**PPX1 (Serine/threonine-protein phosphatase PP-X isozyme 1) in Arabidopsis thaliana [P48529]**

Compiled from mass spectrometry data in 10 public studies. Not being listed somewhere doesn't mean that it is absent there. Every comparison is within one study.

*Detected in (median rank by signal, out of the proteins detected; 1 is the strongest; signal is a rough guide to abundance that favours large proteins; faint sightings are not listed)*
- mature pollen | no. 2000 of 3700 (1 study)
- root | no. 3500 of 7600 (3 studies, 3400 to 4200)
- seedling | no. 3700 of 6300 (3 studies, 3400 to 3700)
- whole plant | no. 4500 of 7600 (2 studies, 3200 to 5900)
- seed | no. 4700 of 7800 (1 study)

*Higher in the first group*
- nitrogen starvation vs control with nitrogen — Arabidopsis thaliana Col-0 plants — 2.1-fold (n=4)
- nitrogen starvation vs control with nitrogen, in atg5 knockout — Arabidopsis thaliana plants — 1.7-fold (n=4)
- nitrogen starvation vs control with nitrogen, in atg7 knockout — Arabidopsis thaliana plants — 1.7-fold (n=4)
- nitrogen starvation vs control with nitrogen, in atg8 nine-gene mutant — Arabidopsis thaliana plants — 1.6-fold (n=4)